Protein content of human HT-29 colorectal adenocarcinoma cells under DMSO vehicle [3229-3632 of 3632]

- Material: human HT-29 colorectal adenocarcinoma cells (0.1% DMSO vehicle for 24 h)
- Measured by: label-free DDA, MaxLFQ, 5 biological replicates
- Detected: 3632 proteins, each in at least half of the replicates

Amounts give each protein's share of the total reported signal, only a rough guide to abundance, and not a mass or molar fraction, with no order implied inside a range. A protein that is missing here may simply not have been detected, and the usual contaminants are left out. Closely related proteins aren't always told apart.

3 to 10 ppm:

| Symbol | Protein |
| --- | --- |
| A0A0G2R4E5 | MLL4/GPS2 fusion protein |
| AASDHPPT | L-aminoadipate-semialdehyde dehydrogenase-phosphopantetheinyl transferase |
| ABI2 | Abl interactor 2 |
| ABR | Active breakpoint cluster region-related protein |
| ADSL | Adenylosuccinate lyase |
| AHNAK2 | Protein AHNAK2 |
| AKAP1 | A-kinase anchor protein 1, mitochondrial |
| ANKFY1 | Rabankyrin-5 |
| ANKLE2 | Ankyrin repeat and LEM domain-containing protein 2 |
| ANKZF1 | tRNA endonuclease ANKZF1 |
| AP1M1 | AP-1 complex subunit mu-1 |
| ARAF | Serine/threonine-protein kinase A-Raf |
| ARFGAP1 | ADP-ribosylation factor GTPase-activating protein 1 |
| ARIH2 | E3 ubiquitin-protein ligase ARIH2 |
| ARL2 | ADP-ribosylation factor-like protein 2 |
| ASL | Argininosuccinate lyase |
| ATG9A | Autophagy-related protein 9A |
| ATP6V1B1 | V-type proton ATPase subunit B, kidney isoform |
| ATP6V1D | V-type proton ATPase subunit D |
| AZGP1 | Zinc-alpha-2-glycoprotein |
| B4E1Q1 | cDNA FLJ55485, highly similar to Heat shock cognate 71 kDa protein |
| BANP | Protein BANP |
| BNIP1 | Vesicle transport protein SEC20 |
| BRCC3 | Lys-63-specific deubiquitinase BRCC36 |
| BRD4 | Bromodomain-containing protein 4 |
| BSPRY | B box and SPRY domain-containing protein |
| CANT1 | Soluble calcium-activated nucleotidase 1 |
| CASP6 | Caspase-6 |
| CASP7 | Caspase-7 |
| CD47 | Leukocyte surface antigen CD47 |
| CDC42BPB | Serine/threonine-protein kinase MRCK beta |
| CDK9 | Cyclin-dependent kinase 9 |
| CEMIP2 | Cell surface hyaluronidase CEMIP2 |
| CHD1L | Chromodomain-helicase-DNA-binding protein 1-like |
| CHD7 | Chromodomain-helicase-DNA-binding protein 7 |
| CHTF18 | Chromosome transmission fidelity protein 18 homolog |
| CLASP1 | CLIP-associating protein 1 |
| CMBL | Carboxymethylenebutenolidase homolog |
| CNOT9 | CCR4-NOT transcription complex subunit 9 |
| COBLL1 | Cordon-bleu protein-like 1 |
| COL17A1 | Collagen alpha-1(XVII) chain |
| COMT | Catechol O-methyltransferase |
| COPS5 | COP9 signalosome complex subunit 5 |
| CRK | Adapter molecule crk |
| CRYBG1 | Beta/gamma crystallin domain-containing protein 1 |
| CSNK1G1 | Casein kinase I isoform gamma-1 |
| CTDNEP1 | CTD nuclear envelope phosphatase 1 |
| CTR9 | RNA polymerase-associated protein CTR9 homolog |
| CUL5 | Cullin-5 |
| CWC25 | Pre-mRNA-splicing factor CWC25 homolog |
| DAGLB | Diacylglycerol lipase-beta |
| DCAF11 | DDB1- and CUL4-associated factor 11 |
| DCP1A | mRNA-decapping enzyme 1A |
| DCTN1 | Dynactin subunit 1 |
| DDX55 | ATP-dependent RNA helicase DDX55 |
| DENND4C | DENN domain-containing protein 4C |
| DHRS4 | Dehydrogenase/reductase SDR family member 4 |
| DHX38 | Pre-mRNA-splicing factor ATP-dependent RNA helicase PRP16 |
| DIPK2A | Divergent protein kinase domain 2A |
| DIS3L2 | DIS3-like exonuclease 2 |
| DMAP1 | DNA methyltransferase 1-associated protein 1 |
| DNAJC16 | DnaJ homolog subfamily C member 16 |
| DOCK7 | Dedicator of cytokinesis protein 7 |
| DOCK9 | Dedicator of cytokinesis protein 9 |
| DPP9 | Dipeptidyl peptidase 9 |
| DSG2 | Desmoglein-2 |
| ECHDC1 | Ethylmalonyl-CoA decarboxylase |
| EDC4 | Enhancer of mRNA-decapping protein 4 |
| EFR3A | Protein EFR3 homolog A |
| EIF2B3 | Translation initiation factor eIF2B subunit gamma |
| ESRP2 | Epithelial splicing regulatory protein 2 |
| EXOC4 | Exocyst complex component 4 |
| FAF1 | FAS-associated factor 1 |
| FAM111A | Serine protease FAM111A |
| FAM83H | Protein FAM83H |
| FBXL12 | F-box/LRR-repeat protein 12 |
| FOXP4 | Forkhead box protein P4 |
| FXN | Frataxin, mitochondrial |
| GAPVD1 | GTPase-activating protein and VPS9 domain-containing protein 1 |
| GBA2 | Non-lysosomal glucosylceramidase |
| GBF1 | Golgi-specific brefeldin A-resistance guanine nucleotide exchange factor 1 |
| GET3 | ATPase GET3 |
| GET4 | Golgi to ER traffic protein 4 homolog |
| GLOD4 | Glyoxalase domain-containing protein 4 |
| GLRX5 | Glutaredoxin-related protein 5, mitochondrial |
| GNE | Bifunctional UDP-N-acetylglucosamine 2-epimerase/N-acetylmannosamine kinase |
| GOLM1 | Golgi membrane protein 1 |
| GTF2B | Transcription initiation factor IIB |
| H0YHG0 | DnaJ homolog subfamily C member 14 |
| H6PD | GDH/6PGL endoplasmic bifunctional protein |
| HEXA | Beta-hexosaminidase subunit alpha |
| HGS | Hepatocyte growth factor-regulated tyrosine kinase substrate |
| HRAS | GTPase HRas |
| IDE | Insulin-degrading enzyme |
| IFIT1 | Antiviral innate immune response effector IFIT1 |
| IGSF3 | Immunoglobulin superfamily member 3 |
| IPO8 | Importin-8 |
| IRF6 | Interferon regulatory factor 6 |
| ITPR2 | Inositol 1,4,5-trisphosphate-gated calcium channel ITPR2 |
| ITPRID2 | Protein ITPRID2 |
| KDM3B | Lysine-specific demethylase 3B |
| KIF13B | Kinesin-like protein KIF13B |
| KMT2B | Histone-lysine N-methyltransferase 2B |
| LAMB3 | Laminin subunit beta-3 |
| LENG8 | Leukocyte receptor cluster member 8 |
| LIN54 | Protein lin-54 homolog |
| LIN7C | Protein lin-7 homolog C |
| LOXL4 | Lysyl oxidase homolog 4 |
| LRRC8D | Volume-regulated anion channel subunit LRRC8D |
| LSG1 | Large subunit GTPase 1 homolog |
| LSM8 | U6 snRNA-associated Sm-like protein LSm8 |
| MAFG | Transcription factor MafG |
| MAFK | MAFK protein |
| MED16 | Mediator of RNA polymerase II transcription subunit 16 |
| METTL16 | RNA N(6)-adenosine-methyltransferase METTL16 |
| MFN2 | Mitofusin-2 |
| MGAT5 | Alpha-1,6-mannosylglycoprotein 6-beta-N-acetylglucosaminyltransferase A |
| MIB1 | E3 ubiquitin-protein ligase MIB1 |
| MICAL2 | [F-actin]-monooxygenase MICAL2 |
| MLKL | Mixed lineage kinase domain-like protein |
| MLLT1 | Protein ENL |
| MON2 | Protein MON2 homolog |
| MRPL12 | Large ribosomal subunit protein bL12m |
| MSH3 | DNA mismatch repair protein Msh3 |
| MSRB2 | Methionine-R-sulfoxide reductase B2, mitochondrial |
| MTARC2 | Mitochondrial amidoxime reducing component 2 |
| MTFP1 | Mitochondrial fission process protein 1 |
| MTMR10 | Myotubularin-related protein 10 |
| MTMR2 | Phosphatidylinositol-3,5-bisphosphate 3-phosphatase MTMR2 |
| NAA16 | N-alpha-acetyltransferase 16, NatA auxiliary subunit |
| NAE1 | NEDD8-activating enzyme E1 regulatory subunit |
| NAPG | Gamma-soluble NSF attachment protein |
| NBEAL2 | Neurobeachin-like protein 2 |
| NBN | Nibrin |
| NCAPH | Condensin complex subunit 2 |
| NDFIP1 | NEDD4 family-interacting protein 1 |
| NDRG1 | Protein NDRG1 |
| NDUFAF1 | Complex I intermediate-associated protein 30, mitochondrial |
| NKAP | NF-kappa-B-activating protein |
| NKTR | NK-tumor recognition protein |
| NOP53 | Ribosome biogenesis protein NOP53 |
| NT5DC3 | 5'-nucleotidase domain-containing protein 3 |
| NUDCD1 | NudC domain-containing protein 1 |
| NUDT16 | U8 snoRNA-decapping enzyme |
| NUDT4 | Diphosphoinositol polyphosphate phosphohydrolase 2 |
| NUDT9 | ADP-ribose pyrophosphatase, mitochondrial |
| NUMB | Protein numb homolog |
| NVL | Nuclear valosin-containing protein-like |
| OS9 | Protein OS-9 |
| PAK1 | Serine/threonine-protein kinase PAK 1 |
| PAPSS1 | Bifunctional 3'-phosphoadenosine 5'-phosphosulfate synthase 1 |
| PDLIM7 | PDZ and LIM domain protein 7 |
| PEX1 | Peroxisomal ATPase PEX1 |
| PEX3 | Peroxisomal biogenesis factor 3 |
| PFDN5 | Prefoldin subunit 5 |
| PIK3C3 | Phosphatidylinositol 3-kinase catalytic subunit type 3 |
| PIK3R4 | Phosphoinositide 3-kinase regulatory subunit 4 |
| PIP4K2A | Phosphatidylinositol 5-phosphate 4-kinase type-2 alpha |
| PLD3 | 5'-3' exonuclease PLD3 |
| PLGRKT | Plasminogen receptor (KT) |
| PLIN3 | Perilipin-3 |
| PMM2 | Phosphomannomutase 2 |
| PNISR | Arginine/serine-rich protein PNISR |
| PNPLA8 | Calcium-independent phospholipase A2-gamma |
| POLR1D | DNA-directed RNA polymerases I and III subunit RPAC2 |
| POLR3A | DNA-directed RNA polymerase III subunit RPC1 |
| POM121 | Nuclear envelope pore membrane protein POM 121 |
| PPHLN1 | Periphilin-1 |
| PQBP1 | Polyglutamine-binding protein 1 |
| PRDM10 | PR domain zinc finger protein 10 |
| PRDM2 | PR domain zinc finger protein 2 |
| PREP | Prolyl endopeptidase |
| PRKAR1A | cAMP-dependent protein kinase type I-alpha regulatory subunit |
| PTGR3 | Prostaglandin reductase 3 |
| PTPA | Serine/threonine-protein phosphatase 2A activator |
| PTPN23 | Tyrosine-protein phosphatase non-receptor type 23 |
| PUM2 | Pumilio homolog 2 |
| Q8TD98 | MLL/AF4 fusion protein |
| QDPR | Dihydropteridine reductase |
| QTRT1 | Queuine tRNA-ribosyltransferase catalytic subunit 1 |
| RAB12 | Ras-related protein Rab-12 |
| RAB33B | Ras-related protein Rab-33B |
| RAB3GAP1 | Rab3 GTPase-activating protein catalytic subunit |
| RABGGTA | Geranylgeranyl transferase type-2 subunit alpha |
| RABL6 | Rab-like protein 6 |
| RAD50 | DNA repair protein RAD50 |
| RAP1GAP | Rap1 GTPase-activating protein 1 |
| RBBP6 | E3 ubiquitin-protein ligase RBBP6 |
| RBM19 | Probable RNA-binding protein 19 |
| RCOR1 | REST corepressor 1 |
| REPS1 | RalBP1-associated Eps domain-containing protein 1 |
| RIC8A | Chaperone Ric-8A |
| RIGI | Antiviral innate immune response receptor RIG-I |
| RIOX2 | Ribosomal oxygenase 2 |
| RP9 | Retinitis pigmentosa 9 protein |
| RPAP1 | RNA polymerase II-associated protein 1 |
| RPS6KA1 | Ribosomal protein S6 kinase alpha-1 |
| RPS6KA4 | Ribosomal protein S6 kinase alpha-4 |
| RPTOR | Regulatory-associated protein of mTOR |
| RPUSD3 | Mitochondrial mRNA pseudouridine synthase RPUSD3 |
| RTF1 | RNA polymerase-associated protein RTF1 homolog |
| RUFY1 | RUN and FYVE domain-containing protein 1 |
| SBNO1 | Protein strawberry notch homolog 1 |
| SEMA3B | Semaphorin-3B |
| SH3BP4 | SH3 domain-binding protein 4 |
| SHC1 | SHC-transforming protein 1 |
| SLC15A4 | Solute carrier family 15 member 4 |
| SLC17A5 | Sialin |
| SLC25A44 | Solute carrier family 25 member 44 |
| SLC27A3 | Long-chain fatty acid transport protein 3 |
| SLC30A9 | Proton-coupled zinc antiporter SLC30A9, mitochondrial |
| SLC44A2 | Choline transporter-like protein 2 |
| SLC45A4 | Solute carrier family 45 member 4 |
| SMAD1 | Mothers against decapentaplegic homolog 1 |
| SMPD3 | Sphingomyelin phosphodiesterase 3 |
| SNTB1 | Beta-1-syntrophin |
| SNUPN | Snurportin-1 |
| SNX6 | Sorting nexin-6 |
| SNX9 | Sorting nexin-9 |
| SPAG9 | C-Jun-amino-terminal kinase-interacting protein 4 |
| SPEN | Msx2-interacting protein |
| SPRY4 | Protein sprouty homolog 4 |
| SPTBN2 | Spectrin beta chain, non-erythrocytic 2 |
| ST3GAL4 | CMP-N-acetylneuraminate-beta-galactosamide-alpha-2,3-sialyltransferase 4 |
| STRN4 | Striatin-4 |
| STXBP1 | Syntaxin-binding protein 1 |
| SYNE2 | Nesprin-2 |
| TAF4 | Transcription initiation factor TFIID subunit 4 |
| TAF6 | Transcription initiation factor TFIID subunit 6 |
| TAOK2 | Serine/threonine-protein kinase TAO2 |
| TAOK3 | Serine/threonine-protein kinase TAO3 |
| TARBP1 | tRNA (guanosine(18)-2'-O)-methyltransferase TARBP1 |
| TAX1BP1 | Tax1-binding protein 1 |
| TBC1D4 | TBC1 domain family member 4 |
| TFIP11 | Tuftelin-interacting protein 11 |
| THAP11 | THAP domain-containing protein 11 |
| THUMPD3 | tRNA (guanine(6)-N(2))-methyltransferase THUMP3 |
| TIMM10 | Mitochondrial import inner membrane translocase subunit Tim10 |
| TLK1 | Serine/threonine-protein kinase tousled-like 1 |
| TMC6 | Transmembrane channel-like protein 6 |
| TMEM184A | Transmembrane protein 184A |
| TMEM30A | Cell cycle control protein 50A |
| TMEM54 | Transmembrane protein 54 |
| TPRG1L | Tumor protein p63-regulated gene 1-like protein |
| TRAPPC3 | Trafficking protein particle complex subunit 3 |
| TRIM24 | Transcription intermediary factor 1-alpha |
| TRIM26 | Tripartite motif-containing protein 26 |
| TRIP10 | Cdc42-interacting protein 4 |
| TRPM4 | Transient receptor potential cation channel subfamily M member 4 |
| TRPS1 | Zinc finger transcription factor Trps1 |
| TSPAN15 | Tetraspanin-15 |
| TUBGCP2 | Gamma-tubulin complex component 2 |
| TXNRD2 | thioredoxin-disulfide reductase (NADPH) |
| UBE2E1 | Ubiquitin-conjugating enzyme E2 E1 |
| UFL1 | E3 UFM1-protein ligase 1 |
| USE1 | Vesicle transport protein USE1 |
| VANGL1 | Vang-like protein 1 |
| VMA12 | Vacuolar ATPase assembly protein VMA12 |
| VPS11 | Vacuolar protein sorting-associated protein 11 homolog |
| VPS18 | Vacuolar protein sorting-associated protein 18 homolog |
| VPS33A | Vacuolar protein sorting-associated protein 33A |
| VPS51 | Vacuolar protein sorting-associated protein 51 homolog |
| VPS52 | Vacuolar protein sorting-associated protein 52 homolog |
| VSIG10L | V-set and immunoglobulin domain-containing protein 10-like |
| WAPL | Wings apart-like protein homolog |
| WDR33 | pre-mRNA 3' end processing protein WDR33 |
| WDR37 | WD repeat-containing protein 37 |
| WDR45 | WD repeat domain 45 |
| WDR82 | WD repeat-containing protein 82 |
| WNK1 | Serine/threonine-protein kinase WNK1 |
| YLPM1 | YLP motif-containing protein 1 |
| ZBTB11 | Zinc finger and BTB domain-containing protein 11 |
| ZMAT2 | Zinc finger matrin-type protein 2 |
| ZMYM3 | Zinc finger MYM-type protein 3 |
| ZNF24 | Zinc finger protein 24 |
| ZNF280C | Zinc finger protein 280C |
| ZNF281 | Zinc finger protein 281 |
| ZNF579 | Zinc finger protein 579 |
| ZNF865 | Zinc finger protein 865 |

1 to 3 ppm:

| Gene | Name |
| --- | --- |
| ABCB10 | ATP-binding cassette sub-family B member 10, mitochondrial |
| ADGRG6 | Adhesion G-protein coupled receptor G6 |
| AFF4 | AF4/FMR2 family member 4 |
| AGO1 | Protein argonaute-1 |
| ALDH3A1 | Aldehyde dehydrogenase, dimeric NADP-preferring |
| ALDH3B1 | Aldehyde dehydrogenase family 3 member B1 |
| APPL1 | DCC-interacting protein 13-alpha |
| ASPSCR1 | Tether containing UBX domain for GLUT4 |
| BLM | RecQ-like DNA helicase BLM |
| BMI1 | Polycomb complex protein BMI-1 |
| BTAF1 | TATA-binding protein-associated factor 172 |
| CAMSAP3 | Calmodulin-regulated spectrin-associated protein 3 |
| CARMIL1 | F-actin-uncapping protein LRRC16A |
| CBX4 | E3 SUMO-protein ligase CBX4 |
| CDK13 | Cyclin-dependent kinase 13 |
| CDK5RAP1 | Mitochondrial tRNA methylthiotransferase CDK5RAP1 |
| COIL | Coilin |
| CTDSPL2 | CTD small phosphatase-like protein 2 |
| CTPS2 | CTP synthase 2 |
| CYFIP2 | Cytoplasmic FMR1-interacting protein 2 |
| DNAJB4 | DnaJ homolog subfamily B member 4 |
| DNAJC21 | DnaJ homolog subfamily C member 21 |
| EEPD1 | Endonuclease/exonuclease/phosphatase family domain-containing protein 1 |
| ENC1 | Ectoderm-neural cortex protein 1 |
| ENTPD6 | Ectonucleoside triphosphate diphosphohydrolase 6 |
| EP400 | E1A-binding protein p400 |
| ERBB2 | Receptor tyrosine-protein kinase erbB-2 |
| ERBB3 | Receptor tyrosine-protein kinase erbB-3 |
| ETFDH | Electron transfer flavoprotein-ubiquinone oxidoreductase, mitochondrial |
| EVPL | Envoplakin |
| EXOC1 | Exocyst complex component 1 |
| FGFR1 | Fibroblast growth factor receptor 1 |
| FIG4 | Polyphosphoinositide phosphatase |
| FOXK2 | Forkhead box protein K2 |
| FXR2 | RNA-binding protein FXR2 |
| GALNT12 | Polypeptide N-acetylgalactosaminyltransferase 12 |
| GCLM | Glutamate--cysteine ligase regulatory subunit |
| GLG1 | Golgi apparatus protein 1 |
| GOLGA2 | Golgin subfamily A member 2 |
| GOLGB1 | Golgin subfamily B member 1 |
| GOLM2 | Protein GOLM2 |
| GSS | Glutathione synthetase |
| GULP1 | PTB domain-containing engulfment adapter protein 1 |
| GYG1 | Glycogenin-1 |
| HDDC2 | 5'-deoxynucleotidase HDDC2 |
| HOXB6 | Homeobox protein Hox-B6 |
| HSPA13 | Heat shock 70 kDa protein 13 |
| IBTK | Inhibitor of Bruton tyrosine kinase |
| IFIT3 | Interferon-induced protein with tetratricopeptide repeats 3 |
| IGBP1 | Immunoglobulin-binding protein 1 |
| IHH | Indian hedgehog protein |
| INTS6 | Integrator complex subunit 6 |
| JAK1 | Tyrosine-protein kinase JAK1 |
| KDELR3 | ER lumen protein-retaining receptor 3 |
| KIF4A | Chromosome-associated kinesin KIF4A |
| KLC2 | Kinesin light chain 2 |
| KLC4 | Kinesin light chain 4 |
| KTI12 | Protein KTI12 homolog |
| LCOR | Ligand-dependent corepressor |
| MAP1S | Microtubule-associated protein 1S |
| MARCKS | Myristoylated alanine-rich C-kinase substrate |
| MED25 | Mediator of RNA polymerase II transcription subunit 25 |
| MEN1 | Menin |
| MIA | Melanoma-derived growth regulatory protein |
| MORC2 | ATPase MORC2 |
| MSH2 | DNA mismatch repair protein Msh2 |
| MTF2 | Metal-response element-binding transcription factor 2 |
| MVD | Diphosphomevalonate decarboxylase |
| MX2 | Interferon-induced GTP-binding protein Mx2 |
| MYO10 | Unconventional myosin-X |
| Myo6-008 | Unconventional myosin-VI |
| NCCRP1 | F-box only protein 50 |
| NCOA4 | Nuclear receptor coactivator 4 |
| NELFA | Negative elongation factor A |
| NPNT | Nephronectin |
| NUP107 | Nuclear pore complex protein Nup107 |
| OCLN | Occludin |
| OSGEP | tRNA N6-adenosine threonylcarbamoyltransferase |
| PCCA | Propionyl-CoA carboxylase alpha chain, mitochondrial |
| PGM3 | Phosphoacetylglucosamine mutase |
| PHRF1 | PHD and RING finger domain-containing protein 1 |
| PIGB | GPI alpha-1,2-mannosyltransferase 3 |
| PLCD3 | 1-phosphatidylinositol 4,5-bisphosphate phosphodiesterase delta-3 |
| PMVK | Phosphomevalonate kinase |
| RAB2B | Ras-related protein Rab-2B |
| RBM26 | RNA-binding protein 26 |
| RECQL5 | ATP-dependent DNA helicase Q5 |
| RICTOR | Rapamycin-insensitive companion of mTOR |
| RIF1 | Telomere-associated protein RIF1 |
| RNF149 | E3 ubiquitin-protein ligase RNF149 |
| SBF1 | Myotubularin-related protein 5 |
| SLC5A1 | Sodium/glucose cotransporter 1 |
| SLC9A1 | Sodium/hydrogen exchanger 1 |
| SMC5 | Structural maintenance of chromosomes protein 5 |
| SNX27 | Sorting nexin-27 |
| SYTL2 | Synaptotagmin-like protein 2 |
| TAF3 | Transcription initiation factor TFIID subunit 3 |
| TAOK1 | Serine/threonine-protein kinase TAO1 |
| TERF2IP | Telomeric repeat-binding factor 2-interacting protein 1 |
| THBS1 | Thrombospondin-1 |
| THOC3 | THO complex subunit 3 |
| TMX3 | Protein disulfide-isomerase TMX3 |
| TOMM5 | Mitochondrial import receptor subunit TOM5 homolog |
| TONSL | Tonsoku-like protein |
| TRABD | TraB domain-containing protein |
| TRMT1L | tRNA (guanine(27)-N(2))-dimethyltransferase |
| TRUB1 | Pseudouridylate synthase TRUB1 |
| TTF2 | Transcription termination factor 2 |
| UBXN1 | UBX domain-containing protein 1 |
| UPF2 | Regulator of nonsense transcripts 2 |
| USP24 | Ubiquitin carboxyl-terminal hydrolase 24 |
| VIM | Vimentin |
| VPS13A | Intermembrane lipid transfer protein VPS13A |
| WASL | Actin nucleation-promoting factor WASL |
| WDR70 | WD repeat-containing protein 70 |
| XPR1 | Solute carrier family 53 member 1 |
| YTHDC2 | 3'-5' RNA helicase YTHDC2 |
| ZMYM2 | Zinc finger MYM-type protein 2 |
| ZNF845 | Zinc finger protein 845 |
| ZRANB2 | Zinc finger Ran-binding domain-containing protein 2 |
| ZRSR2P1 | U2 small nuclear ribonucleoprotein auxiliary factor 35 kDa subunit-related protein 1 |

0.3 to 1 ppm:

| Id | Description |
| --- | --- |
| A0A494C100 | Cardiolipin synthase (CMP-forming) |
| MCM3AP | Germinal-center associated nuclear protein |
| NOL8 | Nucleolar protein 8 |
| PEX10 | Peroxisome biogenesis factor 10 |